Homo sapiens DNAH1 (Dynein axonemal heavy chain 1)

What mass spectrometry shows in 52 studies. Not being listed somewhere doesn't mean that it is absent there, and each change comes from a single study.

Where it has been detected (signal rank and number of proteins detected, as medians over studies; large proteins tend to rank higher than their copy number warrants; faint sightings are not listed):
  soleus muscle — #280 of 5800 (1 study)
  tumor interstitial fluid — #230 of 2200 (1 study)
  lung airway cells — #420 of 1500 (1 study)
  rectal cancer — #730 of 4000 (1 study)
  PC-3 cells — #1000 of 7500 (3 studies, 650 to 4000)
  cerebral organoids — #1000 of 6100 (3 studies, 440 to 1300)
  sputum — #890 of 2600 (1 study)
  dental pulp stem cells — #1200 of 4400 (1 study)
  iPSC-derived cardiomyocytes — #1900 of 8500 (2 studies, 310 to 3400)
  thyroid — #890 of 1900 (1 study)
  sperm — #1200 of 3300 (8 studies, middle half 640 to 1500)
  LGG275 astrocytoma cells — #1900 of 5300 (1 study)
  22Rv1 cells — #1800 of 5000 (2 studies, 830 to 2800)
  HepAD38 cells — #1700 of 4400 (1 study)
  nasal epithelium ALI culture — #1800 of 4300 (1 study)
  nasal epithelium ALI culture (Homo sapiens with Severe acute respiratory syndrome coronavirus 2) — #1800 of 4300 (1 study)
  lymph node — #1300 of 2000 (1 study)
  GAMG cells — #2800 of 7400 (1 study)
  skeletal muscle — #2500 of 5100 (1 study)
  fibroblastic foci — #1800 of 2700 (1 study)
  honeycomb cyst airway — #2200 of 3500 (1 study)
  HPNE cells — #2700 of 4900 (1 study)
  bronchoalveolar lavage fluid — #2600 of 4600 (1 study)
  HMEC-1 cells — #2300 of 3300 (1 study)
  U-87 MG cells — #3500 of 7400 (1 study)
  keratinocytes — #2700 of 4300 (1 study)
  HPAF-II cells — #3000 of 4900 (1 study)
  RKO cells — #3900 of 7400 (1 study)
  T cells — #3400 of 5100 (1 study)
  pancreatic stroma — #3500 of 5300 (1 study)
  A549 cells — #4400 of 8200 (1 study)
  HaCaT cells — #4500 of 8400 (1 study)
  HEK293T cells — #4200 of 7000 (2 studies, 2900 to 5400)
  Merkel cell carcinoma xenograft tumor (Homo sapiens with Mus musculus) — #5200 of 11000 (1 study)
  A375 cells — #3800 of 5500 (1 study)
  exocrine pancreas parenchyma — #4100 of 5900 (1 study)
  SEM cells — #5000 of 8100 (1 study)
  mesenchymal stem cells — #4900 of 7500 (1 study)
  MIA PaCa-2 cells — #5400 of 8600 (1 study)
  NALM-6 cells — #5300 of 8100 (1 study)
  K562 cells — #5500 of 8100 (1 study)
  HCT116 cells — #5600 of 8300 (1 study)

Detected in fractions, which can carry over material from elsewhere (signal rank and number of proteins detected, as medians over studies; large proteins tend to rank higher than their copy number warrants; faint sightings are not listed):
  MDA-MB-231 cells, extracellular vesicles — #510 of 1900 (1 study)

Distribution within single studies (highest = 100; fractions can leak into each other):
  MCF-12F cells mitochondria 100, MDA-MB-231 cells mitochondria 86, T47D cells mitochondria 19

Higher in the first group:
  neoplastic parenchyma vs histologically healthy acinar parenchyma [microdissected parenchymal regions of pancreas from pancreatic ductal adenocarcinoma patients]: 2.4x (n=9)
  auxin-induced UPF1 depletion (18 h) vs DMSO [human HCT116 cells with auxin-inducible degron-tagged UPF1]: 2.2x (n=5)
  Ngn2-induced neurons (18 days) vs hiPSCs [human hiPSC-derived Ngn2-induced neurons vs human hiPSCs]: 6x (n=2)
  long-term estrogen-deprived (LTED) vs parental, both serum-starved and unstimulated [human MCF7 breast cancer cells]: quantified only in LTED 0 min (n=3)

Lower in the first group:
  6 Gy irradiation (48 h) vs untreated, in PBRM1 knockout cells [human 1BR3-hTERT immortalized fibroblasts]: 2.6x (n=2)
  indisulam (24 h) vs DMSO [human HCT116 cells]: 1.6x (n=6)
  RMC-7977 (168 h) vs DMSO [human PANC-1 pancreatic cancer cells]: 1.7x (n=3)

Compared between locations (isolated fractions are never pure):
  FOXJ1-positive vs FOXJ1-negative epithelium [laser-microdissected epithelial cells from human fallopian tube lesions and high-grade serous carcinoma]: 1.7x higher (n=25)